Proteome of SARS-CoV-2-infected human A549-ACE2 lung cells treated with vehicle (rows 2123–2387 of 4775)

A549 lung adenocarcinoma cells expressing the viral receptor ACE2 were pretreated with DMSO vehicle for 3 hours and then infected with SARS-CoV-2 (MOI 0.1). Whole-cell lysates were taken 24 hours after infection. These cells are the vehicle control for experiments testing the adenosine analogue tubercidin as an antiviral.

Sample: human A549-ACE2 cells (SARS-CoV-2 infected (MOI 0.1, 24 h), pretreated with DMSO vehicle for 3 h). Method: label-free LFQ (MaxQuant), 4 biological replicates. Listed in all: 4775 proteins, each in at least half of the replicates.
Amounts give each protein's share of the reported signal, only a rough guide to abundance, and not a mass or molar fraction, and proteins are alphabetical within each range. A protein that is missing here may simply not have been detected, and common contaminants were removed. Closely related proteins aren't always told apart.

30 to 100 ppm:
gene,name
AATF,Protein AATF
ACE2,Angiotensin-converting enzyme 2
ACSL1,Long-chain-fatty-acid--CoA ligase 1
ADPGK,ADP-dependent glucokinase
AKR7A2,Aflatoxin B1 aldehyde reductase member 2
ALDH5A1,"Succinate-semialdehyde dehydrogenase, mitochondrial"
ARHGEF7,Rho guanine nucleotide exchange factor 7
ARPC5L,Actin-related protein 2/3 complex subunit 5-like protein
ARPP19,cAMP-regulated phosphoprotein 19
ATP13A1,Endoplasmic reticulum transmembrane helix translocase
ATP6V0A1,V-type proton ATPase 116 kDa subunit a 1
ATP6V1F,V-type proton ATPase subunit F
BABAM1,BRISC and BRCA1-A complex member 1
BACC1,BPTF-associated chromatin complex component 1
BAIAP2,BAR/IMD domain-containing adapter protein 2
BID,BH3-interacting domain death agonist
BIRC6,Dual E2 ubiquitin-conjugating enzyme/E3 ubiquitin-protein ligase BIRC6
BRD4,Bromodomain-containing protein 4
BRI3BP,BRI3-binding protein
CARS2,"Probable cysteine--tRNA ligase, mitochondrial"
CASP8,Caspase-8
CBX8,Chromobox protein homolog 8
CCNK,Cyclin-K
CDK11B,Cyclin-dependent kinase 11B
CFDP1,Craniofacial development protein 1
CHERP,Calcium homeostasis endoplasmic reticulum protein
CHMP5,Charged multivesicular body protein 5
CHTOP,Chromatin target of PRMT1 protein
CIP2A,Protein CIP2A
CLASP1,CLIP-associating protein 1
CMBL,Carboxymethylenebutenolidase homolog
CNTNAP3/CNTNAP3B,Contactin-associated protein-like 3
COPG2,Coatomer subunit gamma-2
COPS6,COP9 signalosome complex subunit 6
COPS8,COP9 signalosome complex subunit 8
CORO7,Coronin-7
CSNK1A1,Casein kinase I isoform alpha
CTNNA2,Catenin alpha-2
CTR9,RNA polymerase-associated protein CTR9 homolog
CWF19L1,CWF19-like protein 1
CYP24A1,"1,25-dihydroxyvitamin D(3) 24-hydroxylase, mitochondrial"
DAD1,Dolichyl-diphosphooligosaccharide--protein glycosyltransferase subunit DAD1
DCPS,m7GpppX diphosphatase
DCUN1D1,DCN1-like protein 1
DDX39A,ATP-dependent RNA helicase DDX39A
DDX47,Probable ATP-dependent RNA helicase DDX47
DHX36,ATP-dependent DNA/RNA helicase DHX36
DIS3,Exosome complex exonuclease RRP44
DNAJC10,DnaJ homolog subfamily C member 10
DPP9,Dipeptidyl peptidase 9
ECI2,Enoyl-CoA delta isomerase 2
EIF2B4,Translation initiation factor eIF2B subunit delta
EIF2D,Eukaryotic translation initiation factor 2D
EIF4EBP1,Eukaryotic translation initiation factor 4E-binding protein 1
EMC8,ER membrane protein complex subunit 8
ENO3,Beta-enolase
ERCC6L,DNA excision repair protein ERCC-6-like
ESF1,ESF1 homolog
EXOC4,Exocyst complex component 4
EXOC8,Exocyst complex component 8
FADS1,Acyl-CoA (8-3)-desaturase
FAF1,FAS-associated factor 1
FAM114A2,Protein FAM114A2
FAM162A,Protein FAM162A
FKBP15,FK506-binding protein 15
FN1,Fibronectin
FYCO1,FYVE and coiled-coil domain-containing protein 1
GAK,Cyclin-G-associated kinase
GAPVD1,GTPase-activating protein and VPS9 domain-containing protein 1
GATAD2B,Transcriptional repressor p66-beta
GGT1/GGT3P/GGT2P,Glutathione hydrolase 1 proenzyme
GIT1,ARF GTPase-activating protein GIT1
GMPPB,Mannose-1-phosphate guanylyltransferase catalytic subunit beta
GMPR2,GMP reductase 2
GOLM1,Golgi membrane protein 1
GOPC,Golgi-associated PDZ and coiled-coil motif-containing protein
GTF2F2,General transcription factor IIF subunit 2
GTF3C1,General transcription factor 3C polypeptide 1
GTF3C4,General transcription factor 3C polypeptide 4
HBS1L,HBS1-like protein
HCCS,Holocytochrome c-type synthase
HERC4,Probable E3 ubiquitin-protein ligase HERC4
HMCN1,Hemicentin-1
HNRNPLL,Heterogeneous nuclear ribonucleoprotein L-like
HOOK3,Protein Hook homolog 3
HSD17B11,Estradiol 17-beta-dehydrogenase 11
HSPB8,Heat shock protein beta-8
HYPK,Huntingtin-interacting protein K
IAH1,Isoamyl acetate-hydrolyzing esterase 1 homolog
IPO11,Importin-11
IREB2,Iron-responsive element-binding protein 2
IRGQ,Immunity-related GTPase family Q protein
ITM2B,Integral membrane protein 2B
KIFC3,Kinesin-like protein KIFC3
KNOP1,Lysine-rich nucleolar protein 1
KNTC1,Kinetochore-associated protein 1
KPNA3,Importin subunit alpha-4
LAMTOR1,Ragulator complex protein LAMTOR1
LIG1,DNA ligase 1
LIG3,DNA ligase 3
LIMD1,LIM domain-containing protein 1
LSM2,U6 snRNA-associated Sm-like protein LSm2
LSM6,U6 snRNA-associated Sm-like protein LSm6
LSM8,U6 snRNA-associated Sm-like protein LSm8
MAP2K6,Dual specificity mitogen-activated protein kinase kinase 6
MAP7D1,MAP7 domain-containing protein 1
MCFD2,Multiple coagulation factor deficiency protein 2
MCMBP,Mini-chromosome maintenance complex-binding protein
MELTF,Melanotransferrin
MIA2,Melanoma inhibitory activity protein 2
MICOS13,MICOS complex subunit MIC13
MICU1,"Calcium uptake protein 1, mitochondrial"
MIEN1,Migration and invasion enhancer 1
MIX23,Protein MIX23
MOB1A/MOB1B,MOB kinase activator 1A
MORF4L2,Mortality factor 4-like protein 2
MPHOSPH10,U3 small nucleolar ribonucleoprotein protein MPP10
MRPL38,Large ribosomal subunit protein mL38
MRPL43,Large ribosomal subunit protein mL43
MRPL44,Large ribosomal subunit protein mL44
MRPL50,Large ribosomal subunit protein mL50
MRPS2,Small ribosomal subunit protein uS2m
MRPS31,Small ribosomal subunit protein mS31
MTOR,Serine/threonine-protein kinase mTOR
MVK,Mevalonate kinase
MYDGF,Myeloid-derived growth factor
MYO5A,Unconventional myosin-Va
NCOA4,Nuclear receptor coactivator 4
NDUFA7,NADH dehydrogenase [ubiquinone] 1 alpha subcomplex subunit 7
NDUFAF2,NADH dehydrogenase [ubiquinone] 1 alpha subcomplex assembly factor 2
NDUFS5,NADH dehydrogenase [ubiquinone] iron-sulfur protein 5
NEMF,Ribosome quality control complex subunit NEMF
NFS1,Cysteine desulfurase
NFU1,"NFU1 iron-sulfur cluster scaffold homolog, mitochondrial"
NIT1,Deaminated glutathione amidase
NOB1,RNA-binding protein NOB1
NOC2L,Nucleolar complex protein 2 homolog
NOC3L,Nucleolar complex protein 3 homolog
NPTN,Neuroplastin
NRBP1,Nuclear receptor-binding protein
NTMT1,N-terminal Xaa-Pro-Lys N-methyltransferase 1
NUBP1,Cytosolic Fe-S cluster assembly factor NUBP1
NUMB,Protein numb homolog
NUP62,Nuclear pore glycoprotein p62
OXLD1,Oxidoreductase-like domain-containing protein 1
PADI2,Protein-arginine deiminase type-2
PAF1,RNA polymerase II-associated factor 1 homolog
PAFAH1B2,Platelet-activating factor acetylhydrolase IB subunit alpha2
PAK4,Serine/threonine-protein kinase PAK 4
PALS2,Protein PALS2
PAXX,Protein PAXX
PCYT1A,Choline-phosphate cytidylyltransferase A
PEF1,Peflin
PGM2,Phosphopentomutase
PI4K2A,Phosphatidylinositol 4-kinase type 2-alpha
POLE3,DNA polymerase epsilon subunit 3
POLR2H,"DNA-directed RNA polymerases I, II, and III subunit RPABC3"
PPAN,Suppressor of SWI4 1 homolog
PPM1A,Protein phosphatase 1A
PPP1CC,Serine/threonine-protein phosphatase PP1-gamma catalytic subunit
PPP1R10,Serine/threonine-protein phosphatase 1 regulatory subunit 10
PPP1R14B,Protein phosphatase 1 regulatory subunit 14B
PPP1R7,Protein phosphatase 1 regulatory subunit 7
PPP3R1,Calcineurin subunit B type 1
PPP4R1,Serine/threonine-protein phosphatase 4 regulatory subunit 1
PRKRA,Interferon-inducible double-stranded RNA-dependent protein kinase activator A
PSMF1,Proteasome inhibitor PI31 subunit
PTGR2,Prostaglandin reductase 2
PTK2,Focal adhesion kinase 1
PTPRJ,Receptor-type tyrosine-protein phosphatase eta
PUM1,Pumilio homolog 1
PUM3,Pumilio homolog 3
RAB32,Ras-related protein Rab-32
RAB34,Ras-related protein Rab-34
RAB3GAP1,Rab3 GTPase-activating protein catalytic subunit
RAB5A,Ras-related protein Rab-5A
RAB5B,Ras-related protein Rab-5B
RABL6,Rab-like protein 6
RAE1,mRNA export factor RAE1
RBCK1,RanBP-type and C3HC4-type zinc finger-containing protein 1
RBM15,RNA-binding protein 15
RBMS2,"RNA-binding motif, single-stranded-interacting protein 2"
RFC3,Replication factor C subunit 3
RGS10,Regulator of G-protein signaling 10
RHPN2,Rhophilin-2
RIOX2,Ribosomal oxygenase 2
RNF20,E3 ubiquitin-protein ligase BRE1A
RNF40,E3 ubiquitin-protein ligase BRE1B
RPA3,Replication protein A 14 kDa subunit
RPE,Ribulose-phosphate 3-epimerase
RPRD1B,Regulation of nuclear pre-mRNA domain-containing protein 1B
RPRD2,Regulation of nuclear pre-mRNA domain-containing protein 2
RRP8,Ribosomal RNA-processing protein 8
RRP9,U3 small nucleolar RNA-interacting protein 2
SCAF4,SR-related and CTD-associated factor 4
SDSL,Serine dehydratase-like
SEC63,Translocation protein SEC63 homolog
SEL1L,Protein sel-1 homolog 1
SEPTIN10,Septin-10
SEPTIN8,Septin-8
SERPINB9,Serpin B9
SLC25A10,Mitochondrial dicarboxylate carrier
SLC27A2,Long-chain fatty acid transport protein 2
SLC29A1,Equilibrative nucleoside transporter 1
SMAD2,Mothers against decapentaplegic homolog 2
SMARCC1,SWI/SNF complex subunit SMARCC1
SNRNP40,U5 small nuclear ribonucleoprotein 40 kDa protein
SNRPG/SNRPGP15,Small nuclear ribonucleoprotein G
SNX17,Sorting nexin-17
SNX3,Sorting nexin-3
SPECC1,Cytospin-B
SPG7,Mitochondrial inner membrane m-AAA protease component paraplegin
SPIN1,Spindlin-1
SQLE,Squalene monooxygenase
SRPK1,SRSF protein kinase 1
SRPRA,Signal recognition particle receptor subunit alpha
SRSF11,Serine/arginine-rich splicing factor 11
SRSF5,Serine/arginine-rich splicing factor 5
STAMBP,STAM-binding protein
STAU2,Double-stranded RNA-binding protein Staufen homolog 2
STRN,Striatin
TBC1D15,TBC1 domain family member 15
TERF2IP,Telomeric repeat-binding factor 2-interacting protein 1
TESC,Calcineurin B homologous protein 3
TEX264,Testis-expressed protein 264
TGFBI,Transforming growth factor-beta-induced protein ig-h3
THOC6,THO complex subunit 6
THUMPD3,tRNA (guanine(6)-N(2))-methyltransferase THUMP3
TIMM10,Mitochondrial import inner membrane translocase subunit Tim10
TIMM8A,Mitochondrial import inner membrane translocase subunit Tim8 A
TM9SF2,Transmembrane 9 superfamily member 2
TMEM106B,Transmembrane protein 106B
TMEM11,"Transmembrane protein 11, mitochondrial"
TMEM126A,Transmembrane protein 126A
TOMM5,Mitochondrial import receptor subunit TOM5 homolog
TRAM1,Translocating chain-associated membrane protein 1
TRAPPC3,Trafficking protein particle complex subunit 3
TRIP11,Thyroid receptor-interacting protein 11
TRIP13,Pachytene checkpoint protein 2 homolog
TSPAN6,Tetraspanin-6
TSR1,Pre-rRNA-processing protein TSR1 homolog
UAP1L1,UDP-N-acetylhexosamine pyrophosphorylase-like protein 1
UBA6,Ubiquitin-like modifier-activating enzyme 6
UBE2O,(E3-independent) E2 ubiquitin-conjugating enzyme
UBE2V2,Ubiquitin-conjugating enzyme E2 variant 2
UBR7,Putative E3 ubiquitin-protein ligase UBR7
UBXN4,UBX domain-containing protein 4
UTP15,U3 small nucleolar RNA-associated protein 15 homolog
UTP3,Something about silencing protein 10
UXS1,UDP-glucuronic acid decarboxylase 1
VPS28,Vacuolar protein sorting-associated protein 28 homolog
VPS4B,Vacuolar protein sorting-associated protein 4B
WASH3P/WASH2P/WASHC1/…,Putative WAS protein family homolog 3
WASHC5,WASH complex subunit 5
WDHD1,WD repeat and HMG-box DNA-binding protein 1
WDR18,WD repeat-containing protein 18
WDR36,WD repeat-containing protein 36
WDR5,WD repeat-containing protein 5
WTAP,Pre-mRNA-splicing regulator WTAP
XRCC1,DNA repair protein XRCC1
YKT6,Synaptobrevin homolog YKT6
YTHDC2,3'-5' RNA helicase YTHDC2
ZC3H11A,Zinc finger CCCH domain-containing protein 11A
ZC3H18,Zinc finger CCCH domain-containing protein 18
ZC3H4,Zinc finger CCCH domain-containing protein 4